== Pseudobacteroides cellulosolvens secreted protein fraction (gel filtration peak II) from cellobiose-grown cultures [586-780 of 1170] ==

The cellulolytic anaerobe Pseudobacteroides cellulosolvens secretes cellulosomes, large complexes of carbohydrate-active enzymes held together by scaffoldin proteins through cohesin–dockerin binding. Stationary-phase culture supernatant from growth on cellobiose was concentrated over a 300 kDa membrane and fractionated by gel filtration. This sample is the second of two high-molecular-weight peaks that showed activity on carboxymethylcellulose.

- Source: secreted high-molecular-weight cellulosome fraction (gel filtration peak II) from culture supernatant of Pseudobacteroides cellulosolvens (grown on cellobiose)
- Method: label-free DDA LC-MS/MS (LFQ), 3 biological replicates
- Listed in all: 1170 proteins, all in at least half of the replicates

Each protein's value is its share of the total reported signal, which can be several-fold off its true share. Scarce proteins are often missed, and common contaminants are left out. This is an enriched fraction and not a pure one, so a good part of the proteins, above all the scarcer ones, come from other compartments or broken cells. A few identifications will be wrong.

586. Bccel_0571 (Dockerin domain-containing protein) | 100 ppm
587. Bccel_5626 (Spore coat protein CotH) | 100 ppm
588. carA (Carbamoyl-phosphate synthase small chain) | 99 ppm
589. Bccel_3274 (Delta-aminolevulinic acid dehydratase) | 99 ppm
590. Bccel_1614 (Uncharacterized protein) | 98 ppm
591. hisS (Histidine--tRNA ligase) | 98 ppm
592. pyrH (Uridylate kinase) | 98 ppm
593. Bccel_2767 (Uncharacterized protein) | 97 ppm
594. Bccel_3921 (Right handed beta helix domain-containing protein) | 97 ppm
595. Bccel_1025 (Cellulosome anchoring protein cohesin region) | 97 ppm
596. gyrB (DNA gyrase subunit B) | 97 ppm
597. Bccel_0535 (Spore coat protein CotH) | 96 ppm
598. Bccel_4694 (Cysteine synthase) | 95 ppm
599. Bccel_3764 (peptidylprolyl isomerase) | 94 ppm
600. Bccel_4118 (Oxidoreductase FAD/NAD(P)-binding domain protein) | 93 ppm
601. rplS (50S ribosomal protein L19) | 93 ppm
602. Bccel_0981 (Putative PAS/PAC sensor protein) | 92 ppm
603. Bccel_5396 (Cellulosome anchoring protein cohesin region) | 92 ppm
604. Bccel_1622 (Uncharacterized protein) | 92 ppm
605. Bccel_4766 (DUF1156 domain-containing protein) | 90 ppm
606. Bccel_0982 (NADH dehydrogenase (Ubiquinone) 24 kDa subunit) | 89 ppm
607. Bccel_5239 (DUF4261 domain-containing protein) | 88 ppm
608. Bccel_1750 (Glycoside hydrolase, family 44) | 86 ppm
609. Bccel_1888 (Methyltransferase domain containing protein) | 85 ppm
610. Bccel_5750 (RHS repeat-associated core domain containing protein-containing protein) | 85 ppm
611. dapB (4-hydroxy-tetrahydrodipicolinate reductase) | 84 ppm
612. Bccel_0475 (UPF0345 protein Bccel_0475) | 84 ppm
613. Bccel_2263 (Transcriptional regulator, AsnC family) | 84 ppm
614. aroA (3-phosphoshikimate 1-carboxyvinyltransferase) | 82 ppm
615. rpsC (30S ribosomal protein S3) | 82 ppm
616. Bccel_3395 (Fibronectin-binding A domain protein) | 82 ppm
617. Bccel_0468 (Endo-1,3(4)-beta-glucanase) | 82 ppm
618. Bccel_3392 (Putative serine protein kinase, PrkA) | 81 ppm
619. rplU (50S ribosomal protein L21) | 81 ppm
620. Bccel_5372 (Dockerin domain-containing protein) | 80 ppm
621. Bccel_1334 (Indolepyruvate ferredoxin oxidoreductase) | 80 ppm
622. Bccel_3322 (Sulfate ABC transporter, periplasmic sulfate-binding protein) | 80 ppm
623. Bccel_0496 (Dockerin domain-containing protein) | 80 ppm
624. aroB (3-dehydroquinate synthase) | 79 ppm
625. Bccel_5604 (UTP--glucose-1-phosphate uridylyltransferase) | 79 ppm
626. Bccel_2680 (Beta propeller domain-containing protein) | 79 ppm
627. Bccel_2450 (Carboxyl-terminal protease) | 78 ppm
628. Bccel_5541 (Glycoside hydrolase family 30) | 78 ppm
629. Bccel_3537 (2,3-diketo-5-methylthio-1-phosphopentane phosphatase) | 76 ppm
630. glgA (Glycogen synthase) | 76 ppm
631. Bccel_1502 (Acetolactate synthase) | 75 ppm
632. Bccel_1468 (Fibronectin type III domain protein) | 75 ppm
633. ackA (Acetate kinase) | 74 ppm
634. pyrF (Orotidine 5-phosphate decarboxylase) | 73 ppm
635. hisC (Histidinol-phosphate aminotransferase) | 71 ppm
636. Bccel_4824 (NADH peroxidase) | 71 ppm
637. Bccel_0722 (Lipolytic protein G-D-S-L family) | 70 ppm
638. Bccel_2265 (Thioredoxin) | 70 ppm
639. Bccel_5733 (Normocyte-binding protein) | 70 ppm
640. Bccel_3426 (Uncharacterized protein) | 70 ppm
641. Bccel_3562 (Dockerin domain-containing protein) | 69 ppm
642. glmM (Phosphoglucosamine mutase) | 69 ppm
643. Bccel_5437 (Antitoxin SocA-like Panacea domain-containing protein) | 68 ppm
644. Bccel_1793 (Peptidase S8 and S53 subtilisin kexin sedolisin) | 68 ppm
645. Bccel_2186 (Dockerin domain-containing protein) | 68 ppm
646. Bccel_3004 (Uncharacterized protein) | 67 ppm
647. Bccel_4532 (Sigma 54 modulation protein/ribosomal protein S30EA) | 67 ppm
648. Bccel_5508 (Cellulase) | 65 ppm
649. Bccel_2278 (Cellulosome anchoring protein cohesin region) | 65 ppm
650. Bccel_2992 (DUF4139 domain-containing protein) | 64 ppm
651. Bccel_2998 (Uncharacterized protein) | 64 ppm
652. Bccel_2396 (Penicillin-binding protein, 1A family) | 63 ppm
653. Bccel_3275 (Uroporphyrin-III C-methyltransferase) | 63 ppm
654. Bccel_3801 (Uncharacterized protein) | 63 ppm
655. Bccel_1096 (Intracellular proteinase inhibitor) | 62 ppm
656. Bccel_5134 (Anti-sigma factor RsgI, N-terminal) | 62 ppm
657. Bccel_4171 (Amidophosphoribosyltransferase) | 61 ppm
658. Bccel_2017 (Pyridoxal 5-phosphate synthase, glutaminase subunit Pdx2) | 61 ppm
659. Bccel_4851 (Transcriptional coactivator p15) | 60 ppm
660. Bccel_3743 (UPF0297 protein Bccel_3743) | 60 ppm
661. Bccel_5727 (S-layer domain-containing protein) | 60 ppm
662. Bccel_5751 (Uncharacterized protein) | 59 ppm
663. def (Peptide deformylase) | 59 ppm
664. Bccel_3001 (Type III restriction protein res subunit) | 59 ppm
665. Bccel_1227 (Spore coat protein CotH) | 58 ppm
666. Bccel_3435 (Dockerin domain-containing protein) | 58 ppm
667. Bccel_4154 (SGNH hydrolase-type esterase domain-containing protein) | 58 ppm
668. murA (UDP-N-acetylglucosamine 1-carboxyvinyltransferase) | 58 ppm
669. Bccel_5153 (Endoglucanase H/Glycosyl hydrolase family 26) | 58 ppm
670. Bccel_4954 (NADH dehydrogenase (Quinone)) | 58 ppm
671. Bccel_2231 (O-succinylbenzoate--CoA ligase) | 58 ppm
672. Bccel_2275 (NADP-dependent oxidoreductase domain containing protein) | 57 ppm
673. uvrB (UvrABC system protein B) | 57 ppm
674. Bccel_3600 (PKD domain-containing protein) | 57 ppm
675. Bccel_1463 (Chorismate mutase AroH) | 56 ppm
676. rex (Redox-sensing transcriptional repressor Rex) | 56 ppm
677. rimO (Ribosomal protein S12 methylthiotransferase RimO) | 56 ppm
678. clpB (Chaperone protein ClpB) | 56 ppm
679. Bccel_1027 (Cellulosome anchoring protein cohesin region) | 56 ppm
680. Bccel_1481 (O-succinylbenzoate--CoA ligase) | 55 ppm
681. Bccel_5670 (DUF4178 domain-containing protein) | 55 ppm
682. Bccel_5268 (Dockerin domain-containing protein) | 55 ppm
683. Bccel_1917 (Dockerin domain-containing protein) | 55 ppm
684. Bccel_1466 (APHP domain protein) | 55 ppm
685. Bccel_4369 (PDZ/DHR/GLGF domain protein) | 55 ppm
686. Bccel_2741 (Copper amine oxidase-like domain-containing protein) | 55 ppm
687. Bccel_3569 (DUF4825 domain-containing protein) | 55 ppm
688. Bccel_5860 (NTF2 fold domain-containing protein) | 55 ppm
689. Bccel_2327 (Putative phosphate transport regulator) | 54 ppm
690. Bccel_4584 (Uncharacterized protein) | 54 ppm
691. Bccel_2471 (Dockerin domain-containing protein) | 54 ppm
692. Bccel_2251 (1-(5-phosphoribosyl)-5-amino-4-imidazole-carboxylate (AIR) carboxylase) | 53 ppm
693. Bccel_4592 (Glycosyltransferase, MGT family) | 53 ppm
694. topA (DNA topoisomerase 1) | 53 ppm
695. Bccel_2437 (Guanylate kinase) | 52 ppm
696. glmS (Glutamine--fructose-6-phosphate aminotransferase [isomerizing]) | 52 ppm
697. Bccel_3949 (Aerotolerance-related protein BatD) | 52 ppm
698. Bccel_1541 (Nitroreductase) | 51 ppm
699. Bccel_5217 (Dockerin domain-containing protein) | 51 ppm
700. Bccel_1325 (NIL domain-containing protein) | 51 ppm
701. Bccel_3434 (Barwin-related endoglucanase) | 51 ppm
702. Bccel_1650 (PBP domain containing protein) | 50 ppm
703. Bccel_0953 (CopG-like domain-containing protein DNA-binding protein) | 50 ppm
704. Bccel_4164 (Uncharacterized protein) | 50 ppm
705. Bccel_2691 (Alcohol dehydrogenase) | 49 ppm
706. rnc (Ribonuclease 3) | 49 ppm
707. Bccel_2387 (UDP-glucose 4-epimerase) | 49 ppm
708. Bccel_4611 (ABC-type transporter, periplasmic subunit) | 49 ppm
709. Bccel_1367 (S-layer domain-containing protein) | 48 ppm
710. Bccel_0723 (Glycoside hydrolase family 5) | 48 ppm
711. Bccel_3875 (LiaI-LiaF-like transmembrane region domain-containing protein) | 48 ppm
712. Bccel_5880 (Uncharacterized protein) | 48 ppm
713. rplN (50S ribosomal protein L14) | 47 ppm
714. rnr (Ribonuclease R) | 47 ppm
715. mtaD (5-methylthioadenosine/S-adenosylhomocysteine deaminase) | 47 ppm
716. Bccel_1892 (Transcriptional regulator, GntR family with FCD sensor domain containing protein) | 47 ppm
717. Bccel_3003 (Cysteine desulfurase family protein) | 47 ppm
718. rpsH (30S ribosomal protein S8) | 47 ppm
719. Bccel_3812 (Nucleoid-associated protein Bccel_3812) | 46 ppm
720. dapF (Diaminopimelate epimerase) | 46 ppm
721. Bccel_4646 (YwqJ-like deaminase) | 46 ppm
722. Bccel_1239 (Membrane-anchored protein) | 46 ppm
723. rho (Transcription termination factor Rho) | 46 ppm
724. Bccel_0333 (Uncharacterized protein) | 46 ppm
725. Bccel_2499 (Arginine decarboxylase) | 45 ppm
726. Bccel_0369 (Asn/Gln amidotransferase) | 45 ppm
727. rph (Ribonuclease PH) | 45 ppm
728. Bccel_1776 (ATPase) | 45 ppm
729. Bccel_4138 (Peptidase C39-like domain-containing protein) | 45 ppm
730. Bccel_1198 (4Fe4S-binding SPASM domain containing protein) | 45 ppm
731. Bccel_5881 (Peptidase M10A and M12B matrixin and adamalysin) | 45 ppm
732. pyrR (Bifunctional protein PyrR) | 45 ppm
733. Bccel_2341 (Uncharacterized protein) | 45 ppm
734. Bccel_0915 (Copper amine oxidase-like domain-containing protein) | 44 ppm
735. Bccel_4678 (DUF4367 domain-containing protein) | 44 ppm
736. Bccel_0128 (Pyruvate/ketoisovalerate oxidoreductase) | 44 ppm
737. Bccel_2747 (Phospho-2-dehydro-3-deoxyheptonate aldolase) | 44 ppm
738. Bccel_4951 (Serine phosphatase) | 44 ppm
739. Bccel_3728 (Ribonuclease, Rne/Rng family) | 44 ppm
740. Bccel_3491 (Glutamate synthase, NADH/NADPH, small subunit) | 44 ppm
741. map (Methionine aminopeptidase) | 44 ppm
742. Bccel_2769 (PKD domain containing protein) | 44 ppm
743. Bccel_0839 (Dockerin type 1 protein) | 44 ppm
744. Bccel_4798 (Endonuclease GajA/Old nuclease/RecF-like AAA domain-containing protein) | 44 ppm
745. Bccel_0536 (Anthranilate synthase component I) | 44 ppm
746. Bccel_0299 (Pyrimidine-nucleoside phosphorylase) | 44 ppm
747. Bccel_3803 (Phosphoesterase) | 43 ppm
748. Bccel_2713 (ATP dependent DNA ligase domain protein) | 43 ppm
749. Bccel_3404 (Protein serine/threonine phosphatase) | 43 ppm
750. Bccel_1765 (RHS repeat-associated core domain containing protein-containing protein) | 43 ppm
751. Bccel_2012 (MurNAc-LAA domain-containing protein) | 43 ppm
752. Bccel_4978 (Single-stranded DNA-binding protein) | 42 ppm
753. Bccel_4524 (DUF4367 domain-containing protein) | 42 ppm
754. Bccel_4420 (ABC-type uncharacterized transport system) | 42 ppm
755. Bccel_4645 (Uncharacterized protein) | 42 ppm
756. nusG (Transcription termination/antitermination protein NusG) | 42 ppm
757. Bccel_1320 (Formate acetyltransferase) | 41 ppm
758. Bccel_4038 (ATP phosphoribosyltransferase) | 41 ppm
759. Bccel_1338 (Phenylacetate-coenzyme A ligase) | 41 ppm
760. Bccel_4869 (Regulator of chromosome condensation RCC1) | 41 ppm
761. Bccel_4456 (Tetratricopeptide TPR_1 repeat-containing protein) | 41 ppm
762. Bccel_1471 (Transcriptional regulator, RpiR family) | 41 ppm
763. trpS (Tryptophan--tRNA ligase) | 41 ppm
764. Bccel_5706 (Uncharacterized protein) | 41 ppm
765. Bccel_1253 (Dockerin domain-containing protein) | 41 ppm
766. Bccel_5587 (Cellulose 1,4-beta-cellobiosidase) | 40 ppm
767. Bccel_5755 (Restriction endonuclease) | 40 ppm
768. Bccel_4511 (RNA methyltransferase, TrmH family, group 3) | 40 ppm
769. Bccel_3318 (Adenylylsulfate reductase, thioredoxin dependent) | 40 ppm
770. Bccel_0674 (GTP1/OBG protein) | 40 ppm
771. Bccel_1003 (PhoH family protein) | 40 ppm
772. Bccel_1668 (Copper amine oxidase-like domain-containing protein) | 39 ppm
773. Bccel_0884 (Pyruvate carboxyltransferase) | 39 ppm
774. Bccel_2414 (RNA polymerase, sigma 28 subunit, Sig B/F/G subfamily) | 39 ppm
775. Bccel_3281 (Precorrin-4 C11-methyltransferase) | 39 ppm
776. Bccel_2748 (Prephenate dehydrogenase) | 39 ppm
777. Bccel_3151 (Parallel beta-helix repeat containing protein) | 39 ppm
778. Bccel_0633 (Orotate phosphoribosyltransferase) | 39 ppm
779. Bccel_2687 (Uncharacterized protein) | 38 ppm
780. Bccel_0923 (Leucine rich repeat 5) | 38 ppm